IDH2, Isocitrate dehydrogenase [NADP], mitochondrial in Bos taurus [Q04467]

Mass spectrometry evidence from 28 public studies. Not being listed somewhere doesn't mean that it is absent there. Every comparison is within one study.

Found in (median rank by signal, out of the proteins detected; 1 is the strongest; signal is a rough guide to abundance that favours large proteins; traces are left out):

kidney — no. 45 of 5200 (1 study)
granulosa cells — no. 130 of 4100 (1 study)
submandibular gland — no. 150 of 3100 (1 study)
longissimus thoracis muscle — no. 79 of 600 (1 study)
cerebral cortex — no. 140 of 1200 (1 study)
rumen epithelium — no. 220 of 3000 (1 study)
skeletal muscle — no. 98 of 580 (2 studies, 96 to 100)
peripheral blood lymphocytes — no. 210 of 1900 (1 study)
MDBK cells (Bos taurus with Caprine alphaherpesvirus 1) — no. 310 of 3100 (1 study)
MDBK cells — no. 310 of 3100 (1 study)
arcuate nucleus — no. 370 of 4300 (1 study)
anterior pituitary — no. 380 of 3800 (1 study)
sperm — no. 290 of 1700 (3 studies, 240 to 290)
liver — no. 290 of 720 (1 study)
endometrial epithelial cells — no. 540 of 1700 (1 study)
testis — no. 900 of 4400 (1 study)
corpus luteum — no. 590 of 1700 (1 study)
soft palate epithelial cells (Bos taurus with Foot-and-mouth disease virus) — no. 720 of 2400 (1 study)
milk somatic cells — no. 660 of 1500 (1 study)
myoblasts — no. 1400 of 4800 (1 study)
blastocyst — no. 980 of 2200 (2 studies, 720 to 1200)
cumulus cells — no. 1000 of 2100 (1 study)

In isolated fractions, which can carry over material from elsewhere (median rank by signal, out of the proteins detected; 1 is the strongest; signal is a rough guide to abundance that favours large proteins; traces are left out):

heart, mitochondria — no. 13 of 3500 (1 study)
endometrium, decellularized extracellular matrix — no. 220 of 1900 (1 study)
oviduct, decellularized extracellular matrix — no. 300 of 2500 (1 study)
ovarian medulla, decellularized extracellular matrix — no. 350 of 2200 (1 study)
ovarian cortex, decellularized extracellular matrix — no. 400 of 1900 (1 study)

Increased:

pools of 4 in vivo-developed embryos from Holstein donor cows | blastocyst vs 8-12 cell stage | 6.1x (n=4)